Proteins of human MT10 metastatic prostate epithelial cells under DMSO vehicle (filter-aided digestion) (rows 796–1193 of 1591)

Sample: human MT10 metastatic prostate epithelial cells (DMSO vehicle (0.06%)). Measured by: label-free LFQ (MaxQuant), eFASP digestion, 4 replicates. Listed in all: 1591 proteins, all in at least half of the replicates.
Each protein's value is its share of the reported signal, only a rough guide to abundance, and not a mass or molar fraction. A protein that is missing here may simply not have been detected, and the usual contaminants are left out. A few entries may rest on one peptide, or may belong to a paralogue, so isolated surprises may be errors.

Rank	Gene	Protein	Abundance (ppm)	Detected in
796	TUBB3	Tubulin beta-3 chain	120	4/4
797	GSPT1	Eukaryotic peptide chain release factor GTP-binding subunit ERF3A	120	3/4
798	CCAR2	Cell cycle and apoptosis regulator protein 2	120	4/4
799	UQCRFS1	Cytochrome b-c1 complex subunit Rieske, mitochondrial	120	4/4
800	CD63	CD63 antigen	120	2/4
801	PSMD12	26S proteasome non-ATPase regulatory subunit 12	120	4/4
802	CKMT1A	Creatine kinase U-type, mitochondrial	120	4/4
803	ANXA8L1	Annexin A8-like protein 1	120	4/4
804	ALDH18A1	Delta-1-pyrroline-5-carboxylate synthase	120	4/4
805	ACADVL	Very long-chain specific acyl-CoA dehydrogenase, mitochondrial	120	4/4
806	DPYSL3	Dihydropyrimidinase-related protein 3	120	4/4
807	SOD2	Superoxide dismutase [Mn], mitochondrial	120	4/4
808	NOLC1	Nucleolar and coiled-body phosphoprotein 1	120	4/4
809	P4HA1	Prolyl 4-hydroxylase subunit alpha-1	120	4/4
810	EPCAM	Epithelial cell adhesion molecule	120	4/4
811	DNAAF5	Dynein axonemal assembly factor 5	120	4/4
812	FARSA	Phenylalanine--tRNA ligase alpha subunit	120	4/4
813	ANXA11	Annexin A11	110	4/4
814	NHERF1	Na(+)/H(+) exchange regulatory cofactor NHE-RF1	110	3/4
815	NOP58	Nucleolar protein 58	110	4/4
816	PDCD6	Programmed cell death protein 6	110	4/4
817	TIMM13	Mitochondrial import inner membrane translocase subunit Tim13	110	3/4
818	COX5B	Cytochrome c oxidase subunit 5B, mitochondrial	110	4/4
819	ARPC3	Actin-related protein 2/3 complex subunit 3	110	4/4
820	AIP	AH receptor-interacting protein	110	3/4
821	UBAP2L	Ubiquitin-associated protein 2-like	110	4/4
822	CYRIB	CYFIP-related Rac1 interactor B	110	4/4
823	HSD17B4	Peroxisomal multifunctional enzyme type 2	110	4/4
824	LMAN2	Vesicular integral-membrane protein VIP36	110	4/4
825	HSD17B12	Very-long-chain 3-oxoacyl-CoA reductase	110	4/4
826	CAPG	Macrophage-capping protein	110	4/4
827	TSN	Translin	110	3/4
828	TOMM34	Mitochondrial import receptor subunit TOM34	110	4/4
829	ARPC1B	Actin-related protein 2/3 complex subunit 1B	110	4/4
830	PFDN1	Prefoldin subunit 1	110	4/4
831	TMEM33	Transmembrane protein 33	110	4/4
832	GNPNAT1	Glucosamine 6-phosphate N-acetyltransferase	110	3/4
833	PSMD3	26S proteasome non-ATPase regulatory subunit 3	110	4/4
834	RRM1	Ribonucleoside-diphosphate reductase large subunit	110	4/4
835	NCBP1	Nuclear cap-binding protein subunit 1	110	4/4
836	PCNP	PEST proteolytic signal-containing nuclear protein	110	4/4
837	AIMP2	Aminoacyl tRNA synthase complex-interacting multifunctional protein 2	110	4/4
838	SNAP23	Synaptosomal-associated protein 23	110	4/4
839	COPE	Coatomer subunit epsilon	110	4/4
840	ACTR2	Actin-related protein 2	110	3/4
841	ARL3	ADP-ribosylation factor-like protein 3	110	4/4
842	EIF4G2	Eukaryotic translation initiation factor 4 gamma 2	110	4/4
843	UBQLN1	Ubiquilin-1	110	4/4
844	ENSA	Alpha-endosulfine	110	4/4
845	UGP2	UTP--glucose-1-phosphate uridylyltransferase	110	4/4
846	UBE2M	NEDD8-conjugating enzyme Ubc12	100	4/4
847	TUBB8	Tubulin beta-8 chain	100	3/4
848	UQCRC1	Cytochrome b-c1 complex subunit 1, mitochondrial	100	4/4
849	SEPTIN11	Septin-11	100	4/4
850	ALDH9A1	4-trimethylaminobutyraldehyde dehydrogenase	100	4/4
851	GDI1	Rab GDP dissociation inhibitor alpha	100	4/4
852	AP1G1	AP-1 complex subunit gamma-1	100	4/4
853	RFC5	Replication factor C subunit 5	100	4/4
854	SAR1A	Small COPII coat GTPase SAR1A	100	4/4
855	CAPN1	Calpain-1 catalytic subunit	100	4/4
856	PHLDB1	Pleckstrin homology-like domain family B member 1	100	4/4
857	PI4K2A	Phosphatidylinositol 4-kinase type 2-alpha	100	4/4
858	ZNF207	BUB3-interacting and GLEBS motif-containing protein ZNF207	100	3/4
859	CAT	Catalase	100	4/4
860	PHPT1	14 kDa phosphohistidine phosphatase	99	4/4
861	ADSS2	Adenylosuccinate synthetase isozyme 2	99	4/4
862	PPP2CA	Serine/threonine-protein phosphatase 2A catalytic subunit alpha isoform	99	4/4
863	NOP2	28S rRNA (cytosine(4447)-C(5))-methyltransferase	99	4/4
864	BCLAF1	Bcl-2-associated transcription factor 1	97	4/4
865	NAA50	N-alpha-acetyltransferase 50	97	3/4
866	DRAP1	Dr1-associated corepressor	97	3/4
867	PSMD8	26S proteasome non-ATPase regulatory subunit 8	97	4/4
868	DAD1	Dolichyl-diphosphooligosaccharide--protein glycosyltransferase subunit DAD1	96	4/4
869	ADH5	Alcohol dehydrogenase class-3	95	4/4
870	ARHGAP1	Rho GTPase-activating protein 1	95	4/4
871	EIF3G	Eukaryotic translation initiation factor 3 subunit G	95	4/4
872	MAP2K1	Dual specificity mitogen-activated protein kinase kinase 1	95	4/4
873	MRPS27	Small ribosomal subunit protein mS27	95	3/4
874	FKBP4	Peptidyl-prolyl cis-trans isomerase FKBP4	95	4/4
875	MCTS1	Malignant T-cell-amplified sequence 1	94	4/4
876	UPF1	Regulator of nonsense transcripts 1	94	4/4
877	SSBP1	Single-stranded DNA-binding protein, mitochondrial	94	4/4
878	DYNLL1	Dynein light chain 1, cytoplasmic	94	4/4
879	EBNA1BP2	Probable rRNA-processing protein EBP2	93	4/4
880	RAB21	Ras-related protein Rab-21	93	4/4
881	TCEA1	Transcription elongation factor A protein 1	92	4/4
882	RCN2	Reticulocalbin-2	92	4/4
883	TOR1AIP1	Torsin-1A-interacting protein 1	92	4/4
884	RNPS1	RNA-binding protein with serine-rich domain 1	92	3/4
885	ATP5PD	ATP synthase peripheral stalk subunit d, mitochondrial	91	4/4
886	AP2A1	AP-2 complex subunit alpha-1	91	4/4
887	ALDH7A1	Alpha-aminoadipic semialdehyde dehydrogenase	90	4/4
888	ECI1	Enoyl-CoA delta isomerase 1, mitochondrial	90	4/4
889	ITPA	Inosine triphosphate pyrophosphatase	90	4/4
890	ZPR1	Zinc finger protein ZPR1	90	4/4
891	VPS29	Vacuolar protein sorting-associated protein 29	90	3/4
892	CYB5R3	NADH-cytochrome b5 reductase 3	90	4/4
893	BUB3	Mitotic checkpoint protein BUB3	90	4/4
894	STAT1	Signal transducer and activator of transcription 1-alpha/beta	90	4/4
895	NCAPD2	Condensin complex subunit 1	89	4/4
896	GNL3	Guanine nucleotide-binding protein-like 3	89	4/4
897	CARS1	Cysteine--tRNA ligase, cytoplasmic	89	4/4
898	ADIRF	Adipogenesis regulatory factor	89	4/4
899	MAT2B	Methionine adenosyltransferase 2 subunit beta	88	4/4
900	TXNL1	Thioredoxin-like protein 1	88	4/4
901	PUF60	Poly(U)-binding-splicing factor PUF60	87	4/4
902	CAV2	Caveolin-2	87	4/4
903	CDC5L	Cell division cycle 5-like protein	87	4/4
904	LAMB3	Laminin subunit beta-3	87	4/4
905	SNRNP200	U5 small nuclear ribonucleoprotein 200 kDa helicase	87	4/4
906	TAF15	TATA-binding protein-associated factor 2N	87	4/4
907	LACTB2	Endoribonuclease LACTB2	86	4/4
908	VAMP3	Vesicle-associated membrane protein 3	86	4/4
909	API5	Apoptosis inhibitor 5	86	4/4
910	CLIC4	Chloride intracellular channel protein 4	86	3/4
911	IMMT	MICOS complex subunit MIC60	86	4/4
912	PLOD2	Procollagen-lysine,2-oxoglutarate 5-dioxygenase 2	86	4/4
913	RPA3	Replication protein A 14 kDa subunit	85	4/4
914	TOMM70	Mitochondrial import receptor subunit TOM70	84	4/4
915	F11R	Junctional adhesion molecule A	84	3/4
916	PRXL2A	Peroxiredoxin-like 2A	84	4/4
917	F3	Tissue factor	84	4/4
918	TRA2B	Transformer-2 protein homolog beta	84	3/4
919	BZW1	eIF5-mimic protein 2	84	4/4
920	PGLS	6-phosphogluconolactonase	83	4/4
921	PITPNB	Phosphatidylinositol transfer protein beta isoform	83	3/4
922	ERG28	Ergosterol biosynthetic protein 28 homolog	83	3/4
923	RCC2	Protein RCC2	82	4/4
924	SGTA	Small glutamine-rich tetratricopeptide repeat-containing protein alpha	82	4/4
925	MYH10	Myosin-10	81	3/4
926	SKP1	S-phase kinase-associated protein 1	81	4/4
927	RRP12	RRP12-like protein	81	4/4
928	EIF3H	Eukaryotic translation initiation factor 3 subunit H	81	3/4
929	PPA2	Inorganic pyrophosphatase 2, mitochondrial	81	4/4
930	DECR1	2,4-dienoyl-CoA reductase [(3E)-enoyl-CoA-producing], mitochondrial	80	4/4
931	FABP3	Fatty acid-binding protein, heart	80	4/4
932	SEC11A	Signal peptidase complex catalytic subunit SEC11A	80	3/4
933	M6PR	Cation-dependent mannose-6-phosphate receptor	80	4/4
934	SYPL1	Synaptophysin-like protein 1	80	3/4
935	THRAP3	Thyroid hormone receptor-associated protein 3	80	4/4
936	UMPS	Uridine 5'-monophosphate synthase	79	4/4
937	NRDC	Nardilysin	79	4/4
938	LSM3	U6 snRNA-associated Sm-like protein LSm3	79	4/4
939	GSR	Glutathione reductase, mitochondrial	79	4/4
940	COMT	Catechol O-methyltransferase	79	4/4
941	IST1	IST1 homolog	79	4/4
942	PDAP1	28 kDa heat- and acid-stable phosphoprotein	79	4/4
943	PDXK	Pyridoxal kinase	79	4/4
944	GYG1	Glycogenin-1	79	4/4
945	FABP4	Fatty acid-binding protein, adipocyte	78	2/4
946	ISG15	Ubiquitin-like protein ISG15	78	4/4
947	EMD	Emerin	78	4/4
948	DDAH1	N(G),N(G)-dimethylarginine dimethylaminohydrolase 1	78	4/4
949	OSTF1	Osteoclast-stimulating factor 1	78	4/4
950	ATXN2L	Ataxin-2-like protein	78	4/4
951	SH3BGRL	Adapter SH3BGRL	78	4/4
952	RPL39P5	Putative ribosomal protein eL39-like 5	77	2/4
953	MARS1	Methionine--tRNA ligase, cytoplasmic	77	4/4
954	EIF1AX	Eukaryotic translation initiation factor 1A, X-chromosomal	77	4/4
955	ABRACL	Costars family protein ABRACL	76	4/4
956	NUDT1	Oxidized purine nucleoside triphosphate hydrolase	76	3/4
957	CTPS1	CTP synthase 1	76	3/4
958	UCHL3	Ubiquitin carboxyl-terminal hydrolase isozyme L3	76	4/4
959	EEF1E1	Eukaryotic translation elongation factor 1 epsilon-1	76	4/4
960	TUBG1	Tubulin gamma-1 chain	75	4/4
961	PRPF8	Pre-mRNA-processing-splicing factor 8	75	4/4
962	ITGA6	Integrin alpha-6	75	4/4
963	VRK1	Serine/threonine-protein kinase VRK1	75	4/4
964	STT3A	Dolichyl-diphosphooligosaccharide--protein glycosyltransferase subunit STT3A	75	4/4
965	HNRNPH2	Heterogeneous nuclear ribonucleoprotein H2	75	4/4
966	BID	BH3-interacting domain death agonist	74	4/4
967	TPR	Nucleoprotein TPR	74	3/4
968	VBP1	Prefoldin subunit 3	74	4/4
969	PMM2	Phosphomannomutase 2	73	4/4
970	FUBP3	Far upstream element-binding protein 3	73	3/4
971	PAFAH1B2	Platelet-activating factor acetylhydrolase IB subunit alpha2	73	3/4
972	LARP1	La-related protein 1	73	4/4
973	SF3A3	Splicing factor 3A subunit 3	73	4/4
974	MAPK1	Mitogen-activated protein kinase 1	73	4/4
975	BAG6	Large proline-rich protein BAG6	73	4/4
976	HNRNPUL1	Heterogeneous nuclear ribonucleoprotein U-like protein 1	73	4/4
977	ACOT1	Acyl-coenzyme A thioesterase 1	73	4/4
978	ENAH	Protein enabled homolog	72	4/4
979	SPCS2	Signal peptidase complex subunit 2	72	3/4
980	ABCE1	ATP-binding cassette sub-family E member 1	72	4/4
981	YBX3	Y-box-binding protein 3	72	4/4
982	DHRS9	Dehydrogenase/reductase SDR family member 9	72	4/4
983	RAB14	Ras-related protein Rab-14	72	4/4
984	CIAPIN1	Anamorsin	72	4/4
985	MRE11	Double-strand break repair protein MRE11	71	3/4
986	ERLIN2	Erlin-2	71	4/4
987	PDCD10	Programmed cell death protein 10	71	4/4
988	EIF2AK2	Interferon-induced, double-stranded RNA-activated protein kinase	71	3/4
989	NUP93	Nuclear pore complex protein Nup93	71	4/4
990	RFC2	Replication factor C subunit 2	71	4/4
991	ATP6V1C1	V-type proton ATPase subunit C 1	71	4/4
992	SRP72	Signal recognition particle subunit SRP72	70	4/4
993	MYG1	MYG1 exonuclease	70	3/4
994	HCFC1	Host cell factor 1	70	4/4
995	PDCD5	Programmed cell death protein 5	70	4/4
996	NRAS	GTPase NRas	70	4/4
997	RBM4	RNA-binding protein 4	70	4/4
998	DBNL	Drebrin-like protein	70	3/4
999	CPT2	Carnitine O-palmitoyltransferase 2, mitochondrial	69	4/4
1000	ACIN1	Apoptotic chromatin condensation inducer in the nucleus	69	3/4
1001	SRP54	Signal recognition particle subunit SRP54	69	4/4
1002	FTSJ3	pre-rRNA 2'-O-ribose RNA methyltransferase FTSJ3	69	4/4
1003	CPNE3	Copine-3	69	4/4
1004	HP1BP3	Heterochromatin protein 1-binding protein 3	68	3/4
1005	CSTF2	Cleavage stimulation factor subunit 2	68	3/4
1006	RCC1	Regulator of chromosome condensation	68	4/4
1007	GALE	UDP-glucose 4-epimerase	68	4/4
1008	UBA2	SUMO-activating enzyme subunit 2	68	4/4
1009	METAP2	Methionine aminopeptidase 2	67	4/4
1010	SDCBP	Syntenin-1	67	4/4
1011	SF3B4	Splicing factor 3B subunit 4	67	3/4
1012	HEXB	Beta-hexosaminidase subunit beta	67	3/4
1013	GLUL	Glutamine synthetase	67	4/4
1014	SURF4	Surfeit locus protein 4	66	4/4
1015	GMFB	Glia maturation factor beta	66	4/4
1016	LRPAP1	Alpha-2-macroglobulin receptor-associated protein	66	4/4
1017	NDRG1	Protein NDRG1	66	3/4
1018	CISD2	CDGSH iron-sulfur domain-containing protein 2	65	3/4
1019	CPNE1	Copine-1	65	4/4
1020	SNX12	Sorting nexin-12	65	4/4
1021	COPS2	COP9 signalosome complex subunit 2	65	4/4
1022	HK2	Hexokinase-2	65	4/4
1023	EDC4	Enhancer of mRNA-decapping protein 4	65	4/4
1024	SNX3	Sorting nexin-3	65	4/4
1025	DKC1	H/ACA ribonucleoprotein complex subunit DKC1	65	3/4
1026	COPS4	COP9 signalosome complex subunit 4	65	3/4
1027	HSPBP1	Hsp70-binding protein 1	65	4/4
1028	FAF2	FAS-associated factor 2	65	4/4
1029	SUGT1	Protein SGT1 homolog	64	3/4
1030	SRM	Spermidine synthase	64	4/4
1031	PCK2	Phosphoenolpyruvate carboxykinase [GTP], mitochondrial	64	4/4
1032	NDUFAB1	Acyl carrier protein, mitochondrial	64	4/4
1033	BAG2	BAG family molecular chaperone regulator 2	64	3/4
1034	PGP	Glycerol-3-phosphate phosphatase	64	3/4
1035	ATP6V1A	V-type proton ATPase catalytic subunit A	63	4/4
1036	ATP6V1B2	V-type proton ATPase subunit B, brain isoform	63	3/4
1037	PSMD6	26S proteasome non-ATPase regulatory subunit 6	63	4/4
1038	NIBAN2	Protein Niban 2	62	3/4
1039	EIF2A	Eukaryotic translation initiation factor 2A	62	3/4
1040	MESD	LRP chaperone MESD	62	4/4
1041	ACSS2	Acetyl-coenzyme A synthetase, cytoplasmic	62	3/4
1042	HPCAL1	Hippocalcin-like protein 1	62	4/4
1043	MCM5	DNA replication licensing factor MCM5	62	4/4
1044	SNRPE	Small nuclear ribonucleoprotein E	61	2/4
1045	DHRS7	Dehydrogenase/reductase SDR family member 7	61	4/4
1046	PABPN1	Polyadenylate-binding protein 2	61	2/4
1047	XRN2	5'-3' exoribonuclease 2	61	4/4
1048	IDI1	Isopentenyl-diphosphate Delta-isomerase 1	61	4/4
1049	FAM3C	Protein FAM3C	61	4/4
1050	MVD	Diphosphomevalonate decarboxylase	61	3/4
1051	FDFT1	Squalene synthase	61	4/4
1052	CHLSN	Protein cholesin	61	3/4
1053	ARF6	ADP-ribosylation factor 6	61	3/4
1054	FAM162A	Protein FAM162A	61	4/4
1055	NMT1	Glycylpeptide N-tetradecanoyltransferase 1	60	4/4
1056	MYL1	Myosin light chain 1/3, skeletal muscle isoform	60	2/4
1057	MRPL16	Large ribosomal subunit protein uL16m	60	3/4
1058	SMS	Spermine synthase	60	4/4
1059	PFN2	Profilin-2	60	3/4
1060	DDX19A	ATP-dependent RNA helicase DDX19A	60	4/4
1061	DDX27	Probable ATP-dependent RNA helicase DDX27	60	3/4
1062	HDLBP	Vigilin	60	4/4
1063	SMC2	Structural maintenance of chromosomes protein 2	59	3/4
1064	RNPEP	Aminopeptidase B	59	4/4
1065	SH3GL1	Endophilin-A2	59	3/4
1066	VPS4B	Vacuolar protein sorting-associated protein 4B	59	3/4
1067	NAA10	N-alpha-acetyltransferase 10	59	3/4
1068	GLOD4	Glyoxalase domain-containing protein 4	58	3/4
1069	DCUN1D5	DCN1-like protein 5	58	3/4
1070	CSNK2A2	Casein kinase II subunit alpha'	58	4/4
1071	GET4	Golgi to ER traffic protein 4 homolog	58	4/4
1072	CZIB	CXXC motif containing zinc binding protein	58	3/4
1073	IDE	Insulin-degrading enzyme	58	2/4
1074	HADHB	Trifunctional enzyme subunit beta, mitochondrial	58	2/4
1075	CMPK1	UMP-CMP kinase	58	4/4
1076	SNX1	Sorting nexin-1	58	3/4
1077	PAIP1	Polyadenylate-binding protein-interacting protein 1	58	3/4
1078	OAS3	2'-5'-oligoadenylate synthase 3	57	4/4
1079	GGCT	Gamma-glutamylcyclotransferase	57	3/4
1080	TMOD3	Tropomodulin-3	57	4/4
1081	GRHPR	Glyoxylate reductase/hydroxypyruvate reductase	57	3/4
1082	DYNC1LI2	Cytoplasmic dynein 1 light intermediate chain 2	57	4/4
1083	SERPINB6	Serpin B6	57	4/4
1084	GNB1	Guanine nucleotide-binding protein G(I)/G(S)/G(T) subunit beta-1	57	3/4
1085	ABHD10	Palmitoyl-protein thioesterase ABHD10, mitochondrial	57	4/4
1086	DDX18	ATP-dependent RNA helicase DDX18	56	4/4
1087	NAA15	N-alpha-acetyltransferase 15, NatA auxiliary subunit	56	3/4
1088	FKBP11	Peptidyl-prolyl cis-trans isomerase FKBP11	56	4/4
1089	SRRM1	Serine/arginine repetitive matrix protein 1	55	4/4
1090	WDR77	Methylosome protein WDR77	55	3/4
1091	CPT1A	Carnitine O-palmitoyltransferase 1, liver isoform	55	4/4
1092	ENO2	Gamma-enolase	54	4/4
1093	GNPDA1	Glucosamine-6-phosphate deaminase 1	54	4/4
1094	DDB1	DNA damage-binding protein 1	54	4/4
1095	COPS3	COP9 signalosome complex subunit 3	54	4/4
1096	SF1	Splicing factor 1	54	2/4
1097	DNAJC3	DnaJ homolog subfamily C member 3	54	3/4
1098	EIF3C	Eukaryotic translation initiation factor 3 subunit C	54	3/4
1099	REEP5	Receptor expression-enhancing protein 5	54	2/4
1100	CCS	Copper chaperone for superoxide dismutase	54	3/4
1101	PPP1CB	Serine/threonine-protein phosphatase PP1-beta catalytic subunit	53	3/4
1102	PTPN11	Tyrosine-protein phosphatase non-receptor type 11	53	3/4
1103	FAM98B	Protein FAM98B	53	2/4
1104	CBFB	Core-binding factor subunit beta	53	4/4
1105	SRSF11	Serine/arginine-rich splicing factor 11	53	4/4
1106	XPNPEP1	Xaa-Pro aminopeptidase 1	53	4/4
1107	ATP6V0D1	V-type proton ATPase subunit d 1	52	3/4
1108	SNW1	SNW domain-containing protein 1	52	4/4
1109	PDCD4	Programmed cell death protein 4	52	3/4
1110	DRG1	Developmentally-regulated GTP-binding protein 1	52	4/4
1111	NCEH1	Neutral cholesterol ester hydrolase 1	52	4/4
1112	CRABP2	Cellular retinoic acid-binding protein 2	52	3/4
1113	CPOX	Oxygen-dependent coproporphyrinogen-III oxidase, mitochondrial	52	4/4
1114	SQOR	Sulfide:quinone oxidoreductase, mitochondrial	52	4/4
1115	PTPN1	Tyrosine-protein phosphatase non-receptor type 1	52	4/4
1116	SYNJ2BP	Synaptojanin-2-binding protein	51	3/4
1117	CHMP5	Charged multivesicular body protein 5	51	3/4
1118	CYP51A1	Lanosterol 14-alpha demethylase	51	4/4
1119	LSM6	U6 snRNA-associated Sm-like protein LSm6	51	3/4
1120	SEC22B	Vesicle-trafficking protein SEC22b	51	3/4
1121	SLC25A1	Tricarboxylate transport protein, mitochondrial	51	4/4
1122	HK1	Hexokinase-1	51	3/4
1123	SLC38A2	Sodium-coupled neutral amino acid symporter 2	50	4/4
1124	VARS1	Valine--tRNA ligase	50	4/4
1125	DLAT	Dihydrolipoyllysine-residue acetyltransferase component of pyruvate dehydrogenase complex, mitochondrial	50	3/4
1126	NDUFS3	NADH dehydrogenase [ubiquinone] iron-sulfur protein 3, mitochondrial	50	3/4
1127	SAE1	SUMO-activating enzyme subunit 1	50	4/4
1128	MRPL43	Large ribosomal subunit protein mL43	50	3/4
1129	NECTIN1	Nectin-1	50	3/4
1130	KMT2A	Histone-lysine N-methyltransferase 2A	49	2/4
1131	EIF5B	Eukaryotic translation initiation factor 5B	49	3/4
1132	SEC24C	Protein transport protein Sec24C	49	4/4
1133	CAB39	Calcium-binding protein 39	49	3/4
1134	CDCP1	CUB domain-containing protein 1	49	3/4
1135	ADAR	Double-stranded RNA-specific adenosine deaminase	49	3/4
1136	SCFD1	Sec1 family domain-containing protein 1	49	3/4
1137	UQCRB	Cytochrome b-c1 complex subunit 7	49	3/4
1138	KPNA6	Importin subunit alpha-7	49	3/4
1139	ATP5PF	ATP synthase peripheral stalk subunit F6, mitochondrial	49	4/4
1140	MVK	Mevalonate kinase	48	4/4
1141	ACTL6A	Actin-like protein 6A	48	3/4
1142	ALDH2	Aldehyde dehydrogenase, mitochondrial	48	4/4
1143	SEC23A	Protein transport protein Sec23A	48	4/4
1144	DNAJC8	DnaJ homolog subfamily C member 8	47	3/4
1145	UGGT1	UDP-glucose:glycoprotein glucosyltransferase 1	47	4/4
1146	PCYT1A	Choline-phosphate cytidylyltransferase A	47	4/4
1147	BCAS2	Pre-mRNA-splicing factor SPF27	47	4/4
1148	ITGAV	Integrin alpha-V	47	3/4
1149	MRPL49	Large ribosomal subunit protein mL49	47	3/4
1150	MRRF	Ribosome-recycling factor, mitochondrial	47	4/4
1151	HSP90AB2P	Putative heat shock protein HSP 90-beta 2	47	2/4
1152	HAT1	Histone acetyltransferase type B catalytic subunit	47	3/4
1153	NT5E	5'-nucleotidase	46	3/4
1154	SART1	U4/U6.U5 tri-snRNP-associated protein 1	46	4/4
1155	GRB2	Growth factor receptor-bound protein 2	46	4/4
1156	PNPO	Pyridoxine-5'-phosphate oxidase	46	4/4
1157	MCM6	DNA replication licensing factor MCM6	46	4/4
1158	ESD	S-formylglutathione hydrolase	46	4/4
1159	UQCC2	Ubiquinol-cytochrome c reductase complex assembly factor 2	46	4/4
1160	CHTOP	Chromatin target of PRMT1 protein	46	3/4
1161	GNG12	Guanine nucleotide-binding protein G(I)/G(S)/G(O) subunit gamma-12	46	3/4
1162	SCARB2	Lysosome membrane protein 2	45	4/4
1163	GRWD1	Glutamate-rich WD repeat-containing protein 1	45	4/4
1164	MOGS	Mannosyl-oligosaccharide glucosidase	45	4/4
1165	NPM3	Nucleoplasmin-3	45	3/4
1166	IRF6	Interferon regulatory factor 6	45	4/4
1167	PLS1	Plastin-1	45	4/4
1168	DUSP3	Dual specificity protein phosphatase 3	45	4/4
1169	RAB10	Ras-related protein Rab-10	45	2/4
1170	USP5	Ubiquitin carboxyl-terminal hydrolase 5	45	3/4
1171	TTLL12	Tubulin--tyrosine ligase-like protein 12	44	3/4
1172	CPSF6	Cleavage and polyadenylation specificity factor subunit 6	44	3/4
1173	LSM5	U6 snRNA-associated Sm-like protein LSm5	44	4/4
1174	MRPL11	Large ribosomal subunit protein uL11m	44	4/4
1175	MBNL1	Muscleblind-like protein 1	44	3/4
1176	UCHL5	Ubiquitin carboxyl-terminal hydrolase isozyme L5	44	4/4
1177	TXLNA	Alpha-taxilin	44	4/4
1178	SRP19	Signal recognition particle 19 kDa protein	44	4/4
1179	HSPA2	Heat shock-related 70 kDa protein 2	44	4/4
1180	MTA2	Metastasis-associated protein MTA2	43	3/4
1181	GFUS	GDP-L-fucose synthase	43	3/4
1182	FAM50A	Protein FAM50A	43	4/4
1183	CDH1	Cadherin-1	43	3/4
1184	LNPEP	Leucyl-cystinyl aminopeptidase	43	4/4
1185	PYM1	Partner of Y14 and mago	43	3/4
1186	OSBP	Oxysterol-binding protein 1	43	3/4
1187	CNBP	CCHC-type zinc finger nucleic acid binding protein	43	3/4
1188	ASNS	Asparagine synthetase [glutamine-hydrolyzing]	43	4/4
1189	DLD	Dihydrolipoyl dehydrogenase, mitochondrial	43	3/4
1190	MAP1LC3B	Microtubule-associated protein 1 light chain 3 beta	43	4/4
1191	TOMM22	Mitochondrial import receptor subunit TOM22 homolog	43	4/4
1192	VPS26A	Vacuolar protein sorting-associated protein 26A	43	2/4
1193	TOMM40	Mitochondrial import receptor subunit TOM40 homolog	42	4/4